== Proteome of human HBLAK benign urothelial cells (1 to 241 of 2416) ==

HBLAK is a spontaneously immortalized line derived from primary human bladder epithelial cells and is used as a benign urothelial reference. These cells were transduced with an empty lentiviral vector and grown in a defined epithelial culture medium, unlike the carcinoma lines that were grown in serum-containing medium. Whole-cell lysates were measured by label-free mass spectrometry.

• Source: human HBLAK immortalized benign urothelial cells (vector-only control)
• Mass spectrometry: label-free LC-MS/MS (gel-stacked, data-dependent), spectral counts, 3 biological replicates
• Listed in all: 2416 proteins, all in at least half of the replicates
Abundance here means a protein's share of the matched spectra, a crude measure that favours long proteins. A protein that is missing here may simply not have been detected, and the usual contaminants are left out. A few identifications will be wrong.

• PLEC – Plectin: 2.5%
• HSP90B1 – Endoplasmin: 0.65%
• AHNAK – Neuroblast differentiation-associated protein AHNAK: 0.64%
• HSPA5 – Endoplasmic reticulum chaperone BiP: 0.58%
• ACTG1 – Actin, cytoplasmic 2: 0.58%
• PRKDC – DNA-dependent protein kinase catalytic subunit: 0.54%
• P4HB – Protein disulfide-isomerase: 0.49%
• CLTC – Clathrin heavy chain 1: 0.48%
• FLNA – Filamin-A: 0.44%
• PDIA3 – Protein disulfide-isomerase A3: 0.43%
• PDIA4 – Protein disulfide-isomerase A4: 0.42%
• LMNA – Prelamin-A/C: 0.38%
• HSPD1 – 60 kDa heat shock protein, mitochondrial: 0.37%
• FLNB – Filamin-B: 0.36%
• ACTN1 – Alpha-actinin-1: 0.36%
• ATP5F1B – ATP synthase F(1) complex subunit beta, mitochondrial: 0.35%
• GANAB – Neutral alpha-glucosidase AB: 0.35%
• ITGB4 – Integrin beta-4: 0.33%
• THBS1 – Thrombospondin-1: 0.32%
• ANXA2 – Annexin A2: 0.31%
• HYOU1 – Hypoxia up-regulated protein 1: 0.31%
• DSP – Desmoplakin: 0.31%
• SPTAN1 – Spectrin alpha chain, non-erythrocytic 1: 0.3%
• HADHA – Trifunctional enzyme subunit alpha, mitochondrial: 0.3%
• KRT7 – Keratin, type II cytoskeletal 7: 0.3%
• ATP5F1A – ATP synthase F(1) complex subunit alpha, mitochondrial: 0.3%
• MYH9 – Myosin-9: 0.29%
• VCP – Transitional endoplasmic reticulum ATPase: 0.29%
• ANPEP – Aminopeptidase N: 0.29%
• HNRNPA2B1 – Heterogeneous nuclear ribonucleoproteins A2/B1: 0.29%
• LRPPRC – Leucine-rich PPR motif-containing protein, mitochondrial: 0.28%
• SNRNP200 – U5 small nuclear ribonucleoprotein 200 kDa helicase: 0.28%
• SLC3A2 – Amino acid transporter heavy chain SLC3A2: 0.27%
• HSPA9 – Stress-70 protein, mitochondrial: 0.27%
• RRBP1 – Ribosome-binding protein 1: 0.27%
• ATP1A1 – Sodium/potassium-transporting ATPase subunit alpha-1: 0.26%
• HNRNPK – Heterogeneous nuclear ribonucleoprotein K: 0.26%
• DHX9 – ATP-dependent RNA helicase A: 0.26%
• HNRNPA1 – Heterogeneous nuclear ribonucleoprotein A1: 0.26%
• MYOF – Myoferlin: 0.25%
• RPN1 – Dolichyl-diphosphooligosaccharide--protein glycosyltransferase subunit 1: 0.24%
• NUMA1 – Nuclear mitotic apparatus protein 1: 0.24%
• CKAP4 – Cytoskeleton-associated protein 4: 0.24%
• PDIA6 – Protein disulfide-isomerase A6: 0.24%
• SPTBN1 – Spectrin beta chain, non-erythrocytic 1: 0.24%
• CALR – Calreticulin: 0.23%
• MYO1C – Unconventional myosin-Ic: 0.22%
• HSPA8 – Heat shock cognate 71 kDa protein: 0.22%
• KRT18 – Keratin, type I cytoskeletal 18: 0.22%
• ITGA6 – Integrin alpha-6: 0.22%
• HSD17B4 – Peroxisomal multifunctional enzyme type 2: 0.22%
• LMNB1 – Lamin-B1: 0.2%
• IMMT – MICOS complex subunit MIC60: 0.2%
• HSP90AA1 – Heat shock protein HSP 90-alpha: 0.2%
• VDAC1 – Non-selective voltage-gated ion channel VDAC1: 0.2%
• MYO1B – Unconventional myosin-Ib: 0.2%
• ESYT1 – Extended synaptotagmin-1: 0.2%
• DDB1 – DNA damage-binding protein 1: 0.2%
• PPIB – Peptidyl-prolyl cis-trans isomerase B: 0.2%
• ATP2A2 – Sarcoplasmic/endoplasmic reticulum calcium ATPase 2: 0.19%
• UGGT1 – UDP-glucose:glycoprotein glucosyltransferase 1: 0.19%
• TPR – Nucleoprotein TPR: 0.19%
• HNRNPC – Heterogeneous nuclear ribonucleoproteins C1/C2: 0.19%
• HNRNPD – Heterogeneous nuclear ribonucleoprotein D0: 0.19%
• NCL – Nucleolin: 0.19%
• PRPF8 – Pre-mRNA-processing-splicing factor 8: 0.19%
• HSPA1A – Heat shock 70 kDa protein 1A: 0.18%
• ACTN4 – Alpha-actinin-4: 0.18%
• SLC25A5 – ADP/ATP translocase 2: 0.18%
• TUFM – Elongation factor Tu, mitochondrial: 0.18%
• EFTUD2 – 116 kDa U5 small nuclear ribonucleoprotein component: 0.18%
• CTSD – Cathepsin D: 0.18%
• SERPINH1 – Serpin H1: 0.18%
• H2BC5 – Histone H2B type 1-D: 0.18%
• GAPDH – Glyceraldehyde-3-phosphate dehydrogenase: 0.18%
• MATR3 – Matrin-3: 0.17%
• HNRNPU – Heterogeneous nuclear ribonucleoprotein U: 0.17%
• GNAI2 – Guanine nucleotide-binding protein G(i) subunit alpha-2: 0.17%
• HK1 – Hexokinase-1: 0.17%
• PLOD3 – Multifunctional procollagen lysine hydroxylase and glycosyltransferase LH3: 0.17%
• NOMO2 – BOS complex subunit NOMO2: 0.17%
• TLN1 – Talin-1: 0.17%
• PHB2 – Prohibitin-2: 0.17%
• LMNB2 – Lamin-B2: 0.16%
• ERAP1 – Endoplasmic reticulum aminopeptidase 1: 0.16%
• PTPRF – Receptor-type tyrosine-protein phosphatase F: 0.16%
• SF3B3 – Splicing factor 3B subunit 3: 0.16%
• KTN1 – Kinectin: 0.16%
• CANX – Calnexin: 0.16%
• DDX5 – Probable ATP-dependent RNA helicase DDX5: 0.16%
• RANBP2 – E3 SUMO-protein ligase RanBP2: 0.16%
• MDH2 – Malate dehydrogenase, mitochondrial: 0.16%
• PTBP1 – Polypyrimidine tract-binding protein 1: 0.16%
• HNRNPA3 – Heterogeneous nuclear ribonucleoprotein A3: 0.16%
• KRT8 – Keratin, type II cytoskeletal 8: 0.16%
• PKM – Pyruvate kinase PKM: 0.16%
• IGF2R – Cation-independent mannose-6-phosphate receptor: 0.16%
• ILF3 – Interleukin enhancer-binding factor 3: 0.16%
• ACADVL – Very long-chain specific acyl-CoA dehydrogenase, mitochondrial: 0.16%
• PC – Pyruvate carboxylase, mitochondrial: 0.16%
• LRP1 – Prolow-density lipoprotein receptor-related protein 1: 0.15%
• HNRNPM – Heterogeneous nuclear ribonucleoprotein M: 0.15%
• COL7A1 – Collagen alpha-1(VII) chain: 0.15%
• OGDH – 2-oxoglutarate dehydrogenase complex component E1: 0.15%
• TRIM28 – Transcription intermediary factor 1-beta: 0.15%
• ITGB1 – Integrin beta-1: 0.15%
• PHB1 – Prohibitin 1: 0.15%
• SHMT2 – Serine hydroxymethyltransferase, mitochondrial: 0.15%
• PARP1 – Poly [ADP-ribose] polymerase 1: 0.14%
• GPD2 – Glycerol-3-phosphate dehydrogenase, mitochondrial: 0.14%
• NUP205 – Nuclear pore complex protein Nup205: 0.14%
• CCT2 – T-complex protein 1 subunit beta: 0.14%
• SQOR – Sulfide:quinone oxidoreductase, mitochondrial: 0.14%
• SND1 – Staphylococcal nuclease domain-containing protein 1: 0.14%
• PPP1CA – Serine/threonine-protein phosphatase PP1-alpha catalytic subunit: 0.14%
• PCK2 – Phosphoenolpyruvate carboxykinase [GTP], mitochondrial: 0.14%
• TUBA1B – Tubulin alpha-1B chain: 0.14%
• LAMA3 – Laminin subunit alpha-3: 0.13%
• ILF2 – Interleukin enhancer-binding factor 2: 0.13%
• LIMA1 – LIM domain and actin-binding protein 1: 0.13%
• ERO1A – ERO1-like protein alpha: 0.13%
• PLOD2 – Procollagen-lysine,2-oxoglutarate 5-dioxygenase 2: 0.13%
• P4HA1 – Prolyl 4-hydroxylase subunit alpha-1: 0.13%
• ALDH18A1 – Delta-1-pyrroline-5-carboxylate synthase: 0.13%
• KHSRP – Far upstream element-binding protein 2: 0.13%
• SF3B1 – Splicing factor 3B subunit 1: 0.13%
• FASN – Fatty acid synthase: 0.12%
• ANXA1 – Annexin A1: 0.12%
• HNRNPH1 – Heterogeneous nuclear ribonucleoprotein H: 0.12%
• CCT8 – T-complex protein 1 subunit theta: 0.12%
• NT5E – 5'-nucleotidase: 0.12%
• XRCC5 – X-ray repair cross-complementing protein 5: 0.12%
• PLOD1 – Procollagen-lysine,2-oxoglutarate 5-dioxygenase 1: 0.12%
• HNRNPUL2 – Heterogeneous nuclear ribonucleoprotein U-like protein 2: 0.12%
• DNAJC13 – DnaJ homolog subfamily C member 13: 0.12%
• JUP – Junction plakoglobin: 0.12%
• CTNND1 – Catenin delta-1: 0.12%
• AP2A1 – AP-2 complex subunit alpha-1: 0.12%
• GLG1 – Golgi apparatus protein 1: 0.12%
• SUN2 – SUN domain-containing protein 2: 0.12%
• GOT2 – Aspartate aminotransferase, mitochondrial: 0.12%
• SFXN1 – Sideroflexin-1: 0.12%
• CORO1C – Coronin-1C: 0.12%
• NDUFS3 – NADH dehydrogenase [ubiquinone] iron-sulfur protein 3, mitochondrial: 0.12%
• FN1 – Fibronectin: 0.12%
• INF2 – Inverted formin-2: 0.11%
• RAB1A – Ras-related protein Rab-1A: 0.11%
• UQCRC2 – Cytochrome b-c1 complex subunit 2, mitochondrial: 0.11%
• CCT7 – T-complex protein 1 subunit eta: 0.11%
• ITGA3 – Integrin alpha-3: 0.11%
• P4HA2 – Prolyl 4-hydroxylase subunit alpha-2: 0.11%
• FAT2 – Protocadherin Fat 2: 0.11%
• ITGA2 – Integrin alpha-2: 0.11%
• LAMB3 – Laminin subunit beta-3: 0.11%
• GLUD1 – Glutamate dehydrogenase 1, mitochondrial: 0.11%
• PRMT1 – Protein arginine N-methyltransferase 1: 0.11%
• CCT6A – T-complex protein 1 subunit zeta: 0.11%
• LAMC2 – Laminin subunit gamma-2: 0.11%
• HEXB – Beta-hexosaminidase subunit beta: 0.11%
• MTREX – Exosome RNA helicase MTR4: 0.11%
• UBA1 – Ubiquitin-like modifier-activating enzyme 1: 0.11%
• UFL1 – E3 UFM1-protein ligase 1: 0.11%
• ACO2 – Aconitate hydratase, mitochondrial: 0.11%
• ITGAV – Integrin alpha-V: 0.11%
• SYNCRIP – Heterogeneous nuclear ribonucleoprotein Q: 0.11%
• RPN2 – Dolichyl-diphosphooligosaccharide--protein glycosyltransferase subunit 2: 0.11%
• COLGALT1 – Procollagen galactosyltransferase 1: 0.11%
• EEF1A1 – Elongation factor 1-alpha 1: 0.11%
• TCP1 – T-complex protein 1 subunit alpha: 0.11%
• CTNNA1 – Catenin alpha-1: 0.11%
• DDOST – Dolichyl-diphosphooligosaccharide--protein glycosyltransferase 48 kDa subunit: 0.1%
• GNB1 – Guanine nucleotide-binding protein G(I)/G(S)/G(T) subunit beta-1: 0.1%
• RAB2A – Ras-related protein Rab-2A: 0.1%
• MANF – Mesencephalic astrocyte-derived neurotrophic factor: 0.1%
• ACSL3 – Fatty acid CoA ligase Acsl3: 0.1%
• EGFR – Epidermal growth factor receptor: 0.1%
• EMC1 – ER membrane protein complex subunit 1: 0.1%
• DDX17 – Probable ATP-dependent RNA helicase DDX17: 0.1%
• IQGAP1 – Ras GTPase-activating-like protein IQGAP1: 0.1%
• RAB14 – Ras-related protein Rab-14: 0.1%
• XRCC6 – X-ray repair cross-complementing protein 6: 0.1%
• OAT – Ornithine aminotransferase, mitochondrial: 0.1%
• IARS2 – Isoleucine--tRNA ligase, mitochondrial: 0.1%
• LONP1 – Lon protease homolog, mitochondrial: 0.1%
• HEATR1 – HEAT repeat-containing protein 1: 0.1%
• ERP44 – Endoplasmic reticulum resident protein 44: 0.1%
• HADHB – Trifunctional enzyme subunit beta, mitochondrial: 0.1%
• DDX39B – Spliceosome RNA helicase DDX39B: 0.1%
• ELAVL1 – ELAV-like protein 1: 0.1%
• SOD2 – Superoxide dismutase [Mn], mitochondrial: 0.1%
• ATL3 – Atlastin-3: 0.1%
• PTK7 – Inactive tyrosine-protein kinase 7: 0.099%
• ACAT1 – Acetyl-CoA acetyltransferase, mitochondrial: 0.099%
• U2SURP – U2 snRNP-associated SURP motif-containing protein: 0.099%
• CCT4 – T-complex protein 1 subunit delta: 0.099%
• MSN – Moesin: 0.099%
• CCT3 – T-complex protein 1 subunit gamma: 0.099%
• ITPR3 – Inositol 1,4,5-trisphosphate-gated calcium channel ITPR3: 0.099%
• HDLBP – Vigilin: 0.099%
• H4C1 – Histone H4: 0.097%
• SLC25A13 – Electrogenic aspartate/glutamate antiporter SLC25A13, mitochondrial: 0.097%
• PABPC1 – Polyadenylate-binding protein 1: 0.097%
• VDAC2 – Non-selective voltage-gated ion channel VDAC2: 0.097%
• CCAR2 – Cell cycle and apoptosis regulator protein 2: 0.097%
• C3 – Complement C3: 0.097%
• PMPCB – Mitochondrial-processing peptidase subunit beta: 0.097%
• DLD – Dihydrolipoyl dehydrogenase, mitochondrial: 0.097%
• NUP155 – Nuclear pore complex protein Nup155: 0.097%
• ENO1 – Alpha-enolase: 0.095%
• SSRP1 – FACT complex subunit SSRP1: 0.095%
• SUPT16H – FACT complex subunit SPT16: 0.095%
• PKP3 – Plakophilin-3: 0.095%
• GOLGB1 – Golgin subfamily B member 1: 0.095%
• LETM1 – Mitochondrial proton/calcium exchanger protein: 0.094%
• UQCRC1 – Cytochrome b-c1 complex subunit 1, mitochondrial: 0.093%
• TPP2 – Tripeptidyl-peptidase 2: 0.092%
• CHD4 – Chromodomain-helicase-DNA-binding protein 4: 0.092%
• EEF2 – Elongation factor 2: 0.092%
• DDX3X – ATP-dependent RNA helicase DDX3X: 0.092%
• HNRNPUL1 – Heterogeneous nuclear ribonucleoprotein U-like protein 1: 0.092%
• NDUFS1 – NADH-ubiquinone oxidoreductase 75 kDa subunit, mitochondrial: 0.092%
• CS – Citrate synthase, mitochondrial: 0.092%
• KPNB1 – Importin subunit beta-1: 0.09%
• AGPS – Alkyldihydroxyacetonephosphate synthase, peroxisomal: 0.09%
• CD109 – CD109 antigen: 0.09%
• DNAJC10 – DnaJ homolog subfamily C member 10: 0.09%
• HNRNPDL – Heterogeneous nuclear ribonucleoprotein D-like: 0.09%
• PRDX4 – Peroxiredoxin-4: 0.09%
• RBMX – RNA-binding motif protein, X chromosome: 0.09%
• TUBB – Tubulin beta chain: 0.09%
• NDUFV1 – NADH dehydrogenase [ubiquinone] flavoprotein 1, mitochondrial: 0.09%
• XRN2 – 5'-3' exoribonuclease 2: 0.09%
• EEF1G – Elongation factor 1-gamma: 0.09%
• PSMD2 – 26S proteasome non-ATPase regulatory subunit 2: 0.088%
• SFPQ – Splicing factor, proline- and glutamine-rich: 0.088%
• COMT – Catechol O-methyltransferase: 0.088%
• H2AC7 – Histone H2A type 1-D: 0.088%
• UPF1 – Regulator of nonsense transcripts 1: 0.088%
• NUP98 – Nuclear pore complex protein Nup98-Nup96: 0.088%
• SYNE2 – Nesprin-2: 0.088%
• SDHA – Succinate dehydrogenase [ubiquinone] flavoprotein subunit, mitochondrial: 0.087%

Plectin, desmoplakin, integrin beta-4 and keratins 7 and 18 rank high, fitting an epithelial cell with strong adhesion structures. ER chaperones and protein disulfide-isomerases are also prominent, as are thrombospondin-1 and aminopeptidase N.